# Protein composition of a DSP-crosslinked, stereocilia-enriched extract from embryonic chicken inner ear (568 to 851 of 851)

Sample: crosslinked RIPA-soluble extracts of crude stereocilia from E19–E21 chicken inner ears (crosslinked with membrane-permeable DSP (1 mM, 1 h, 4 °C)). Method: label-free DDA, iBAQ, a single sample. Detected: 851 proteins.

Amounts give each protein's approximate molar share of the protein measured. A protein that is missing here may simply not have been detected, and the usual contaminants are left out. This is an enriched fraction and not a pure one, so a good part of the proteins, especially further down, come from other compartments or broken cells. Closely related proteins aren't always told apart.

| id | description | amount (ppm) |
| --- | --- | --- |
| ENSGALP00000005232 | Gallus gallus ER lipid raft associated 1 (ERLIN1), mRNA. | 35 |
| ENSGALP00000018925 | solute carrier family 4 (sodium bicarbonate cotransporter), member 4 | 35 |
| ENSGALP00000038209 | Gallus gallus endoplasmic reticulum protein 29 (ERP29), mRNA. | 35 |
| ENSGALP00000024722 | zona pellucida-like domain containing 1 | 34 |
| ENSGALP00000009420 | Gallus gallus coatomer protein complex, subunit gamma (COPG), mRNA. | 34 |
| ENSGALP00000003717 | Gallus gallus heat shock 70kDa protein 9 (mortalin) (HSPA9), nuclear gene encoding mitochondrial protein, mRNA. | 34 |
| ENSGALP00000019585 | Gallus gallus UDP glycosyltransferase 8 (UGT8), mRNA. | 33 |
| ENSGALP00000013122 | Gallus gallus heat shock 60kDa protein 1 (chaperonin) (HSPD1), nuclear gene encoding mitochondrial protein, mRNA. | 33 |
| ENSGALP00000006172 | sarcoglycan, delta (35kDa dystrophin-associated glycoprotein) | 33 |
| ENSGALP00000019200 | Gallus gallus integrin, beta 5 (ITGB5), mRNA. | 33 |
| ENSGALP00000008299 | family with sequence similarity 120A | 33 |
| ENSGALP00000007204 | Gallus gallus procollagen-lysine, 2-oxoglutarate 5-dioxygenase 1 (PLOD1), mRNA. | 33 |
| ENSGALP00000040890 | Sad1 and UNC84 domain containing 2 | 33 |
| ENSGALP00000034260 | prostaglandin-endoperoxide synthase 1 (prostaglandin G/H synthase and cyclooxygenase) | 32 |
| ENSGALP00000006687 | Gallus gallus ADAM metallopeptidase domain 10 (ADAM10), mRNA. | 32 |
| ENSGALP00000006680 | O-acyltransferase | 32 |
| ENSGALP00000026399 | Gallus gallus syntrophin, beta 1 (dystrophin-associated protein A1, 59kDa, basic component 1) (SNTB1), mRNA. | 32 |
| ENSGALP00000007948 | solute carrier family 27 (fatty acid transporter), member 4 | 32 |
| ENSGALP00000039725 | neural cell adhesion molecule 1 isoform 1 precursor | 32 |
| ENSGALP00000007779 | Uncharacterized protein | 32 |
| ENSGALP00000022664 | laminin, alpha 2 | 32 |
| ENSGALP00000004173 | Gallus gallus integrin, alpha V (ITGAV), mRNA. | 32 |
| ENSGALP00000000615 | karyopherin (importin) beta 1 | 32 |
| ENSGALP00000012087 | Gallus gallus transferrin receptor (p90, CD71) (TFRC), mRNA. | 32 |
| ENSGALP00000036403 | Gallus gallus ovalbumin (SERPINB14) (OVAL), mRNA. | 32 |
| ENSGALP00000010984 | adaptor-related protein complex 2, alpha 2 subunit | 31 |
| ENSGALP00000016623 | nucleosome assembly protein 1-like 1 | 31 |
| ENSGALP00000038878 | Gallus gallus collagen, type VI, alpha 1 (COL6A1), mRNA. | 31 |
| ENSGALP00000017732 | Uncharacterized protein | 30 |
| ENSGALP00000000782 | coiled-coil domain containing 47 | 30 |
| ENSGALP00000013111 | acyl-CoA synthetase long-chain family member 4 | 30 |
| ENSGALP00000017630 | low density lipoprotein receptor-related protein 2 | 29 |
| ENSGALP00000005991 | Sad1 and UNC84 domain containing 1 | 29 |
| ENSGALP00000006935 | mitochondrial calcium uniporter | 29 |
| ENSGALP00000025125 | Gallus gallus low density lipoprotein receptor-related protein associated protein 1 (LRPAP1), mRNA. | 29 |
| ENSGALP00000043018 | arsA arsenite transporter, ATP-binding, homolog 1 (bacterial) | 29 |
| ENSGALP00000041533 | Uncharacterized protein | 29 |
| ENSGALP00000006210 | phosphatidylinositol glycan anchor biosynthesis, class T | 29 |
| ENSGALP00000013761 | NOP58 ribonucleoprotein | 29 |
| ENSGALP00000013640 | Gallus gallus guanine nucleotide binding protein (G protein), alpha inhibiting activity polypeptide 1 (GNAI1), mRNA. | 29 |
| ENSGALP00000025213 | Gallus gallus adducin 1 (alpha) (ADD1), mRNA. | 29 |
| ENSGALP00000011961 | Gallus gallus phosphatidylethanolamine binding protein 1 (PEBP1), mRNA. | 29 |
| ENSGALP00000009003 | coagulation factor III (thromboplastin, tissue factor) | 29 |
| ENSGALP00000007834 | Gallus gallus myelin expression factor 2 (MYEF2), mRNA. | 29 |
| ENSGALP00000029322 | Uncharacterized protein | 29 |
| ENSGALP00000010414 | Gallus gallus RNA binding motif protein, X-linked (RBMX), mRNA. | 28 |
| ENSGALP00000000170 | Gallus gallus guanine nucleotide binding protein (G protein), beta polypeptide 2-like 1 (GNB2L1), mRNA. | 28 |
| ENSGALP00000037522 | Gallus gallus LUC7-like 3 (S. cerevisiae) (LUC7L3), mRNA. | 28 |
| ENSGALP00000035933 | cathepsin B | 28 |
| ENSGALP00000042580 | otolin 1 | 27 |
| ENSGALP00000005799 | phosphatidylinositol glycan anchor biosynthesis, class S | 27 |
| ENSGALP00000006311 | Gallus gallus ER membrane protein complex subunit 1 (EMC1), mRNA. | 27 |
| ENSGALP00000018063 | Gallus gallus 3-hydroxyisobutyrate dehydrogenase (HIBADH), mRNA. | 27 |
| ENSGALP00000037229 | serum paraoxonase/arylesterase 2 precursor | 27 |
| ENSGALP00000004861 | mitochondrial fission factor | 27 |
| ENSGALP00000004104 | U2 snRNP-associated SURP domain containing | 27 |
| ENSGALP00000003165 | Gallus gallus armadillo repeat gene deleted in velocardiofacial syndrome (ARVCF), mRNA. | 27 |
| ENSGALP00000041356 | FK506 binding protein 10, 65 kDa | 26 |
| ENSGALP00000024162 | Gallus gallus syntaxin 18 (STX18), mRNA. | 26 |
| ENSGALP00000019832 | Gallus gallus ARP3 actin-related protein 3 homolog (yeast) (ACTR3), mRNA. | 26 |
| ENSGALP00000008056 | Gallus gallus acyl-CoA dehydrogenase family, member 9 (ACAD9), nuclear gene encoding mitochondrial protein, mRNA. | 26 |
| ENSGALP00000015409 | Gallus gallus actinin, alpha 1 (ACTN1), mRNA. | 26 |
| ENSGALP00000026123 | Gallus gallus DEAD (Asp-Glu-Ala-Asp) box polypeptide 3, X-linked (DDX3X), mRNA. | 26 |
| ENSGALP00000024430 | proprotein convertase subtilisin/kexin type 5 | 25 |
| ENSGALP00000042891 | chromatin target of PRMT1 | 25 |
| ENSGALP00000015596 | Gallus gallus golgi reassembly stacking protein 2, 55kDa (GORASP2), mRNA. | 25 |
| ENSGALP00000024250 | Uncharacterized protein | 25 |
| ENSGALP00000012180 | Gallus gallus syntaxin 16 (STX16), mRNA. | 25 |
| ENSGALP00000037545 | Gallus gallus ATPase, Ca++ transporting, plasma membrane 1 (ATP2B1), mRNA. | 25 |
| ENSGALP00000008171 | translocated promoter region, nuclear basket protein | 25 |
| ENSGALP00000013107 | neurofilament, heavy polypeptide | 24 |
| ENSGALP00000013517 | ADP-ribosylation factor-like protein 8A | 24 |
| ENSGALP00000026423 | Gallus gallus membrane bound O-acyltransferase domain containing 2 (MBOAT2), mRNA. | 24 |
| ENSGALP00000012744 | Gallus gallus magnesium transporter 1 (MAGT1), mRNA. | 24 |
| ENSGALP00000024446 | Gallus gallus guanine nucleotide binding protein (G protein), q polypeptide (GNAQ), mRNA. | 24 |
| ENSGALP00000015662 | Gallus gallus thrombospondin 1 (THBS1), mRNA. | 24 |
| ENSGALP00000001894 | Gallus gallus amyloid beta (A4) precursor protein (APP), mRNA. | 23 |
| ENSGALP00000001025 | Gallus gallus peptidase M20 domain containing 1 (PM20D1), mRNA. | 23 |
| ENSGALP00000021472 | Gallus gallus fumarate hydratase (FH), nuclear gene encoding mitochondrial protein, mRNA. | 23 |
| ENSGALP00000024648 | leucyl/cystinyl aminopeptidase | 23 |
| ENSGALP00000012144 | Gallus gallus acyl-CoA binding domain containing 5 (ACBD5), mRNA. | 23 |
| ENSGALP00000042976 | Gallus gallus endothelin converting enzyme 1 (ECE1), mRNA. | 23 |
| ENSGALP00000001340 | Uncharacterized protein | 23 |
| ENSGALP00000000853 | Uncharacterized protein | 22 |
| ENSGALP00000036116 | Gallus gallus hippocalcin-like 1 (HPCAL1), mRNA. | 22 |
| ENSGALP00000020374 | Gallus gallus thiosulfate sulfurtransferase (rhodanese) (TST), nuclear gene encoding mitochondrial protein, mRNA. | 22 |
| ENSGALP00000025681 | Gallus gallus catenin (cadherin-associated protein), alpha 2 (CTNNA2), mRNA. | 22 |
| ENSGALP00000021411 | Gallus gallus UDP-N-acetyl-alpha-D-galactosamine:polypeptide N-acetylgalactosaminyltransferase 1 (GalNAc-T1) (GALNT1), mRNA. | 22 |
| ENSGALP00000012878 | Gallus gallus phosphoglycerate kinase 1 (PGK1), mRNA. | 22 |
| ENSGALP00000001027 | Gallus gallus ELAV (embryonic lethal, abnormal vision, Drosophila)-like 1 (Hu antigen R) (ELAVL1), mRNA. | 21 |
| ENSGALP00000006909 | Gallus gallus collagen, type XVIII, alpha 1 (COL18A1), mRNA. | 21 |
| ENSGALP00000036752 | Gallus gallus cartilage associated protein (CRTAP), mRNA. | 21 |
| ENSGALP00000042108 | solute carrier family 44 (choline transporter), member 2 | 21 |
| ENSGALP00000025600 | 2,4-dienoyl CoA reductase 1, mitochondrial | 20 |
| ENSGALP00000033875 | tight junction protein 1 | 20 |
| ENSGALP00000041323 | heterogeneous nuclear ribonucleoprotein U-like 1 | 20 |
| ENSGALP00000007265 | Gallus gallus protein phosphatase 1, catalytic subunit, gamma isozyme (PPP1CC), mRNA. | 20 |
| ENSGALP00000015182 | Gallus gallus RNA binding motif protein 25 (RBM25), mRNA. | 20 |
| ENSGALP00000017274 | Gallus gallus acyl-CoA synthetase long-chain family member 1 (ACSL1), mRNA. | 20 |
| ENSGALP00000029745 | Uncharacterized protein | 20 |
| ENSGALP00000016585 | aldehyde dehydrogenase 6 family, member A1 | 20 |
| ENSGALP00000017661 | Gallus gallus USO1 vesicle docking protein homolog (yeast) (USO1), mRNA. | 20 |
| ENSGALP00000012820 | EGF containing fibulin-like extracellular matrix protein 1 | 20 |
| ENSGALP00000022545 | BCL2-associated transcription factor 1 | 20 |
| ENSGALP00000013999 | Gallus gallus NADH dehydrogenase (ubiquinone) Fe-S protein 1, 75kDa (NADH-coenzyme Q reductase) (NDUFS1), nuclear gene encoding mitochondrial protein, mRNA. | 20 |
| ENSGALP00000018070 | polypeptide N-acetylgalactosaminyltransferase 2 | 19 |
| ENSGALP00000008091 | Gallus gallus dyskeratosis congenita 1, dyskerin (DKC1), mRNA. | 19 |
| ENSGALP00000008346 | acyl-CoA synthetase long-chain family member 3 | 19 |
| ENSGALP00000000073 | Gallus gallus tubulin, beta 3 class III (TUBB3), mRNA. | 19 |
| ENSGALP00000004982 | Gallus gallus coatomer protein complex, subunit epsilon (COPE), mRNA. | 19 |
| ENSGALP00000014651 | Gallus gallus phosphatidylinositol glycan anchor biosynthesis, class K (PIGK), mRNA. | 19 |
| ENSGALP00000025152 | Gallus gallus translocation associated membrane protein 1 (TRAM1), mRNA. | 19 |
| ENSGALP00000005362 | Gallus gallus ras homolog family member T1 (RHOT1), mRNA. | 18 |
| ENSGALP00000011718 | small nuclear ribonucleoprotein-associated protein B | 18 |
| ENSGALP00000036906 | calcium/calmodulin-dependent protein kinase type II delta chain | 18 |
| ENSGALP00000011635 | syntaxin binding protein 1 | 18 |
| ENSGALP00000019120 | Gallus gallus heat shock 70kDa protein 2 (HSPA2), mRNA. | 18 |
| ENSGALP00000004251 | Gallus gallus transcription factor A, mitochondrial (TFAM), nuclear gene encoding mitochondrial protein, mRNA. | 18 |
| ENSGALP00000035462 | Gallus gallus laminin, beta 2 (laminin S) (LAMB2), mRNA. | 18 |
| ENSGALP00000013109 | Gallus gallus ARP1 actin-related protein 1 homolog A, centractin alpha (yeast) (ACTR1A), mRNA. | 18 |
| ENSGALP00000039379 | Gallus gallus agrin (AGRN), mRNA. | 17 |
| ENSGALP00000010335 | Gallus gallus calcium modulating ligand (CAMLG), mRNA. | 17 |
| ENSGALP00000020966 | acylglycerol kinase | 17 |
| ENSGALP00000000889 | DnaJ (Hsp40) homolog, subfamily C, member 11 | 17 |
| ENSGALP00000008158 | solute carrier family 25 (mitochondrial carrier | 17 |
| ENSGALP00000015781 | NADH dehydrogenase (ubiquinone) Fe-S protein 7, 20kDa (NADH-coenzyme Q reductase) | 17 |
| ENSGALP00000032184 | Gallus gallus annexin A1 (ANXA1), mRNA. | 17 |
| ENSGALP00000006898 | Uncharacterized protein | 17 |
| ENSGALP00000037478 | ATP-binding cassette, sub-family B (MDR/TAP), member 6 | 17 |
| ENSGALP00000033915 | Gallus gallus protein kinase, cAMP-dependent, regulatory, type I, alpha (tissue specific extinguisher 1) (PRKAR1A), mRNA. | 17 |
| ENSGALP00000013963 | Gallus gallus structural maintenance of chromosomes 3 (SMC3), mRNA. | 16 |
| ENSGALP00000041478 | elastin microfibril interfacer 3 | 16 |
| ENSGALP00000042641 | GATA zinc finger domain containing 2B | 16 |
| ENSGALP00000025921 | Gallus gallus RAD21 homolog (S. pombe) (RAD21), mRNA. | 15 |
| ENSGALP00000040628 | NADH dehydrogenase | 15 |
| ENSGALP00000017297 | ectonucleotide pyrophosphatase/phosphodiesterase 6 | 15 |
| ENSGALP00000010768 | Gallus gallus UDP-N-acetyl-alpha-D-galactosamine:polypeptide N-acetylgalactosaminyltransferase 6 (GalNAc-T6) (GALNT6), mRNA. | 15 |
| ENSGALP00000015519 | solute carrier family 25 (aspartate/glutamate carrier), member 12 | 15 |
| ENSGALP00000025461 | Gallus gallus chaperonin containing TCP1, subunit 8 (theta) (CCT8), mRNA. | 15 |
| ENSGALP00000003065 | transmembrane protein 120A | 15 |
| ENSGALP00000000406 | Uncharacterized protein | 15 |
| ENSGALP00000004641 | pre-mRNA processing factor 8 | 15 |
| ENSGALP00000042526 | isocitrate dehydrogenase 3 (NAD+) beta | 15 |
| ENSGALP00000010888 | Gallus gallus tyrosine 3-monooxygenase/tryptophan 5-monooxygenase activation protein, eta polypeptide (YWHAH), mRNA. | 15 |
| ENSGALP00000041404 | Gallus gallus dystroglycan 1 (dystrophin-associated glycoprotein 1) (DAG1), mRNA. | 15 |
| ENSGALP00000012245 | Gallus gallus forty-two-three domain containing 1 (FYTTD1), mRNA. | 14 |
| ENSGALP00000004375 | Gallus gallus acetyl-CoA acyltransferase 2 (ACAA2), nuclear gene encoding mitochondrial protein, mRNA. | 14 |
| ENSGALP00000026725 | solute carrier family 35, member F6 | 14 |
| ENSGALP00000023214 | Gallus gallus DEAH (Asp-Glu-Ala-His) box polypeptide 15 (DHX15), mRNA. | 14 |
| ENSGALP00000037232 | Gallus gallus Ewing sarcoma breakpoint region 1 (EWSR1), mRNA. | 14 |
| ENSGALP00000014379 | DnaJ (Hsp40) homolog, subfamily C, member 10 | 14 |
| ENSGALP00000039730 | sodium/hydrogen exchanger 9 | 14 |
| ENSGALP00000010453 | Gallus gallus DnaJ (Hsp40) homolog, subfamily B, member 6 (DNAJB6), mRNA. | 14 |
| ENSGALP00000035479 | Gallus gallus sarcolemma associated protein (SLMAP), mRNA. | 13 |
| ENSGALP00000023364 | Gallus gallus NOP56 ribonucleoprotein homolog (yeast) (NOP56), mRNA. | 13 |
| ENSGALP00000024965 | cytochrome P450, family 7, subfamily B, polypeptide 1 | 13 |
| ENSGALP00000018974 | v-ral simian leukemia viral oncogene homolog B | 13 |
| ENSGALP00000004048 | Gallus gallus kinectin 1 (kinesin receptor) (KTN1), mRNA. | 13 |
| ENSGALP00000042257 | HtrA serine peptidase 2 | 13 |
| ENSGALP00000010583 | DnaJ (Hsp40) homolog, subfamily B, member 11 | 13 |
| ENSGALP00000026953 | solute carrier family 9, subfamily A (NHE7, cation proton antiporter 7), member 7 | 13 |
| ENSGALP00000007619 | prostaglandin E synthase 2 | 13 |
| ENSGALP00000005495 | small nuclear ribonucleoprotein 200kDa (U5) | 13 |
| ENSGALP00000039265 | Uncharacterized protein | 13 |
| ENSGALP00000002828 | Gallus gallus eukaryotic translation elongation factor 2 (EEF2), mRNA. | 13 |
| ENSGALP00000016743 | Uncharacterized protein | 12 |
| ENSGALP00000004548 | Gallus gallus acyl-CoA dehydrogenase, long chain (ACADL), nuclear gene encoding mitochondrial protein, mRNA. | 12 |
| ENSGALP00000021416 | transmembrane protein 245 | 12 |
| ENSGALP00000002822 | Gallus gallus glyoxylate reductase 1 homolog (Arabidopsis) (GLYR1), mRNA. | 12 |
| ENSGALP00000042590 | keratin 18 | 12 |
| ENSGALP00000022525 | Gallus gallus PRP19/PSO4 pre-mRNA processing factor 19 homolog (S. cerevisiae) (PRPF19), mRNA. | 12 |
| ENSGALP00000022434 | Uncharacterized protein | 12 |
| ENSGALP00000002466 | 2-oxoglutarate and iron-dependent oxygenase domain containing 3 | 11 |
| ENSGALP00000036326 | Uncharacterized protein | 11 |
| ENSGALP00000036720 | dynein, cytoplasmic 1, heavy chain 1 | 11 |
| ENSGALP00000015176 | eukaryotic translation initiation factor 3, subunit A | 11 |
| ENSGALP00000028857 | Gallus gallus oxoglutarate (alpha-ketoglutarate) dehydrogenase (lipoamide) (OGDH), nuclear gene encoding mitochondrial protein, mRNA. | 11 |
| ENSGALP00000012869 | Gallus gallus dihydrolipoamide dehydrogenase (DLD), nuclear gene encoding mitochondrial protein, mRNA. | 11 |
| ENSGALP00000034213 | quiescin Q6 sulfhydryl oxidase 2 | 11 |
| ENSGALP00000006240 | Gallus gallus collagen, type VI, alpha 3 (COL6A3), mRNA. | 11 |
| ENSGALP00000021425 | plexin B2 | 11 |
| ENSGALP00000009528 | Gallus gallus RuvB-like 1 (E. coli) (RUVBL1), mRNA. | 11 |
| ENSGALP00000007235 | Gallus gallus sphingosine-1-phosphate lyase 1 (SGPL1), mRNA. | 11 |
| ENSGALP00000004013 | Gallus gallus talin 1 (TLN1), mRNA. | 11 |
| ENSGALP00000007187 | mitofusin 2 | 11 |
| ENSGALP00000040466 | UDP-glucose glycoprotein glucosyltransferase 1 | 11 |
| ENSGALP00000010662 | Gallus gallus cathepsin D (CTSD), mRNA. | 11 |
| ENSGALP00000009946 | LIM domain and actin binding 1 | 10 |
| ENSGALP00000007707 | Gallus gallus leucine proline-enriched proteoglycan (leprecan) 1 (LEPRE1), mRNA. | 10 |
| ENSGALP00000013724 | Gallus gallus adaptor-related protein complex 2, mu 1 subunit (AP2M1), mRNA. | 10 |
| ENSGALP00000015565 | Gallus gallus isoleucyl-tRNA synthetase 2, mitochondrial (IARS2), nuclear gene encoding mitochondrial protein, mRNA. | 10 |
| ENSGALP00000000410 | Gallus gallus solute carrier family 25 (mitochondrial carrier: glutamate), member 22 (SLC25A22), nuclear gene encoding mitochondrial protein, mRNA. | 9.8 |
| ENSGALP00000024194 | Niemann-Pick disease, type C1 | 9.8 |
| ENSGALP00000039997 | Gallus gallus elongation factor Tu GTP binding domain containing 2 (EFTUD2), mRNA. | 9.7 |
| ENSGALP00000006043 | cytoplasmic FMR1 interacting protein 2 | 9.2 |
| ENSGALP00000003850 | Gallus gallus chaperonin containing TCP1, subunit 6A (zeta 1) (CCT6A), mRNA. | 9.2 |
| ENSGALP00000020459 | glycerol-3-phosphate dehydrogenase 2 (mitochondrial) | 9.1 |
| ENSGALP00000042204 | Gallus gallus optic atrophy 1 (autosomal dominant) (OPA1), nuclear gene encoding mitochondrial protein, mRNA. | 9.1 |
| ENSGALP00000042763 | Gallus gallus adducin 3 (gamma) (ADD3), mRNA. | 9.1 |
| ENSGALP00000038853 | myosin XVIIIA | 9 |
| ENSGALP00000026395 | Gallus gallus calbindin 1, 28kDa (CALB1), mRNA. | 8.9 |
| ENSGALP00000022293 | Gallus gallus ezrin (EZR), mRNA. | 8.8 |
| ENSGALP00000036952 | PRP40 pre-mRNA processing factor 40 homolog A (S. cerevisiae) | 8.7 |
| ENSGALP00000001896 | Gallus gallus amyloid beta (A4) precursor-like protein 2 (APLP2), mRNA. | 8.7 |
| ENSGALP00000015027 | Gallus gallus acyl-CoA binding domain containing 3 (ACBD3), mRNA. | 8.5 |
| ENSGALP00000010079 | Gallus gallus amiloride-sensitive cation channel 2, neuronal (ACCN2), mRNA. | 8.4 |
| ENSGALP00000017819 | Gallus gallus insulin-like growth factor 2 mRNA binding protein 3 (IGF2BP3), mRNA. | 8.4 |
| ENSGALP00000010405 | Gallus gallus transferrin (ovotransferrin) (TF), mRNA. | 8.3 |
| ENSGALP00000008307 | collagen, type XI, alpha 1 | 8.2 |
| ENSGALP00000031809 | abhydrolase domain containing 12B | 8.2 |
| ENSGALP00000004011 | collagen alpha-1(V) chain precursor | 7.9 |
| ENSGALP00000017080 | SNW domain containing 1 | 7.8 |
| ENSGALP00000041297 | Gallus gallus nerve growth factor receptor (NGFR), mRNA. | 7.8 |
| ENSGALP00000042075 | synaptotagmin II | 7.8 |
| ENSGALP00000017765 | Uncharacterized protein | 7.8 |
| ENSGALP00000002505 | Gallus gallus glycosyltransferase 8 domain containing 1 (GLT8D1), mRNA. | 7.8 |
| ENSGALP00000040638 | Uncharacterized protein | 7.6 |
| ENSGALP00000021769 | Uncharacterized protein | 7.4 |
| ENSGALP00000011330 | nuclear receptor coactivator 5 | 7.3 |
| ENSGALP00000018689 | septin 11 | 7.3 |
| ENSGALP00000037676 | Gallus gallus fascin homolog 2, actin-bundling protein, retinal (Strongylocentrotus purpuratus) (FSCN2), mRNA. | 7.3 |
| CALB2 | Calretinin | 7.1 |
| ENSGALP00000001470 | adaptor-related protein complex 3, delta 1 subunit | 7 |
| ENSGALP00000008167 | glycerophosphodiester phosphodiesterase domain containing 1 | 7 |
| ENSGALP00000011344 | protein kinase, cAMP-dependent, regulatory, type II, alpha | 7 |
| ENSGALP00000023991 | integrin, alpha 2 (CD49B, alpha 2 subunit of VLA-2 receptor) | 7 |
| ENSGALP00000006403 | matrilin 4 | 6.9 |
| ENSGALP00000013553 | mannosidase, alpha, class 2A, member 2 | 6.9 |
| ENSGALP00000023288 | Gallus gallus poly(A) binding protein, cytoplasmic 1 (PABPC1), mRNA. | 6.8 |
| ENSGALP00000014596 | guanine nucleotide binding protein (G protein), beta polypeptide 4 | 6.7 |
| ENSGALP00000023784 | erythrocyte membrane protein band 4.1-like 3 | 6.6 |
| ENSGALP00000024387 | desmoglein 2 | 6.6 |
| ENSGALP00000027157 | Gallus gallus collagen, type IV, alpha 2 (COL4A2), mRNA. | 6.6 |
| ENSGALP00000025883 | Gallus gallus eukaryotic translation initiation factor 3, subunit E (EIF3E), mRNA. | 6.5 |
| ENSGALP00000008451 | Gallus gallus cadherin 11, type 2, OB-cadherin (osteoblast) (CDH11), mRNA. | 6.4 |
| ENSGALP00000003752 | integrin, beta 4 | 6.4 |
| ENSGALP00000004596 | neural precursor cell expressed, developmentally down-regulated 4-like, E3 ubiquitin protein ligase | 6.3 |
| ENSGALP00000013717 | crooked neck pre-mRNA splicing factor 1 | 6 |
| ENSGALP00000015855 | Gallus gallus hexokinase 2 (HK2), mRNA. | 6 |
| ENSGALP00000005548 | Gallus gallus T-cell, immune regulator 1, ATPase, H+ transporting, lysosomal V0 subunit A3 (TCIRG1), mRNA. | 6 |
| ENSGALP00000013987 | IQ motif containing GTPase activating protein 1 | 5.8 |
| ENSGALP00000021686 | Gallus gallus solute carrier family 27 (fatty acid transporter), member 1 (SLC27A1), mRNA. | 5.4 |
| ENSGALP00000002352 | Uncharacterized protein | 5.3 |
| ENSGALP00000018758 | Gallus gallus chromosome 2 open reading frame, human C3orf39 (C2H3ORF39), mRNA. | 5.1 |
| ENSGALP00000018963 | Gallus gallus insulin-like growth factor 2 receptor (IGF2R), mRNA. | 5.1 |
| ENSGALP00000018410 | Gallus gallus topoisomerase (DNA) II beta 180kDa (TOP2B), mRNA. | 5 |
| ENSGALP00000004005 | chondroitin sulfate N-acetylgalactosaminyltransferase 2 | 4.9 |
| ENSGALP00000021877 | ATPase type 13A1 | 4.8 |
| ENSGALP00000016509 | SWI/SNF related, matrix associated, actin dependent regulator of chromatin, subfamily a, member 2 | 4.7 |
| ENSGALP00000000333 | mannosidase, alpha, class 2A, member 1 | 4.6 |
| ENSGALP00000042908 |  | 4.6 |
| ENSGALP00000016481 | Sec23 homolog A (S. cerevisiae) | 4.3 |
| ENSGALP00000039757 | hypoxia up-regulated protein 1 precursor | 4.2 |
| ENSGALP00000015343 | Gallus gallus melanoma inhibitory activity family, member 3 (MIA3), mRNA. | 4 |
| ENSGALP00000040815 | Gallus gallus FERM, RhoGEF (ARHGEF) and pleckstrin domain protein 1 (chondrocyte-derived) (FARP1), mRNA. | 3.9 |
| ENSGALP00000039931 | proteasome (prosome, macropain) 26S subunit, non-ATPase, 11 | 3.8 |
| ENSGALP00000030701 | gliomedin | 3.8 |
| ENSGALP00000009858 | zinc finger CCCH-type containing 18 | 3.8 |
| ENSGALP00000015063 | Gallus gallus fibrinogen gamma chain (FGG), mRNA. | 3.7 |
| ENSGALP00000041374 | carbohydrate (N-acetylgalactosamine 4-0) sulfotransferase 14 | 3.6 |
| ENSGALP00000038965 | myoferlin | 3.4 |
| ENSGALP00000008131 | Vinculin | 3.4 |
| ENSGALP00000024664 | SEC63 homolog (S. cerevisiae) | 3.4 |
| ENSGALP00000013213 | coatomer protein complex, subunit gamma 2 | 3.3 |
| ENSGALP00000009341 | Gallus gallus high density lipoprotein binding protein (HDLBP), mRNA. | 3.2 |
| ENSGALP00000036103 | Gallus gallus laminin, alpha 1 (LAMA1), mRNA. | 3.2 |
| ENSGALP00000026200 | dystrophin | 3 |
| ENSGALP00000015623 | Gallus gallus glutamyl-prolyl-tRNA synthetase (EPRS), mRNA. | 2.9 |
| ENSGALP00000001909 | Gallus gallus nuclear mitotic apparatus protein 1 (NUMA1), mRNA. | 2.9 |
| ENSGALP00000019064 | DnaJ (Hsp40) homolog, subfamily C, member 13 | 2.7 |
| ENSGALP00000015897 | golgin B1 | 2.5 |
| ENSGALP00000016182 | leucine-rich pentatricopeptide repeat containing | 2.4 |
| ENSGALP00000004930 | contactin associated protein 1 | 2.4 |
| ENSGALP00000003331 | adaptor-related protein complex 3, beta 2 subunit | 2.2 |
| ENSGALP00000028049 | Gallus gallus junction plakoglobin (JUP), mRNA. | 2.2 |
| ENSGALP00000012150 | ATP-binding cassette, sub-family C (CFTR/MRP), member 3 | 2.2 |
| ENSGALP00000018461 | myeloid/lymphoid or mixed-lineage leukemia (trithorax homolog, Drosophila) | 2 |
| ENSGALP00000004265 | Gallus gallus myosin IC (MYO1C), mRNA. | 2 |
| ENSGALP00000010625 | sortilin-related receptor, L(DLR class) A repeats containing | 1.6 |
| ENSGALP00000003607 | collagen, type VIII, alpha 2 | 1.4 |
| ENSGALP00000019252 | spectrin repeat containing, nuclear envelope 2 | 1.3 |
| ENSGALP00000018165 | Gallus gallus lymphocyte antigen 75 (LY75), mRNA. | 1.1 |
| ENSGALP00000042793 | Uncharacterized protein | 0.77 |
| ENSGALP00000016337 | LPS-responsive vesicle trafficking, beach and anchor containing | 0.45 |